Akkermansia muciniphila Transcriptional regulator, TraR/DksA family (Amuc_0096)

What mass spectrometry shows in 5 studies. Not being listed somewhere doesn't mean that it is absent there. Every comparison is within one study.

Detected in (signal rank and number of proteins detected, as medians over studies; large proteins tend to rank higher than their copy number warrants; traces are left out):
  cultured cells — #96 of 710 (3 studies, 51 to 240)
  feces (Mus musculus with Bacteroides caecimuris with Akkermansia muciniphila) — #1000 of 3900 (1 study)

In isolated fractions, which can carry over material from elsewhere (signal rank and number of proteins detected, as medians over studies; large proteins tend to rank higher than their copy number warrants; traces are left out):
  cultured cells, extracellular vesicles — #170 of 1200 (1 study)

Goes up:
  added Akkermansia muciniphila vs Bacteroides caecimuris alone, in control mice [feces of gnotobiotic mice colonized with Bacteroides caecimuris]: quantified only in wild type, +Akkermansia (n=6)
  added Akkermansia muciniphila vs Bacteroides caecimuris alone, in Hsp60-deleted mice [feces of gnotobiotic mice colonized with Bacteroides caecimuris]: quantified only in Hsp60 deletion, +Akkermansia (n=6)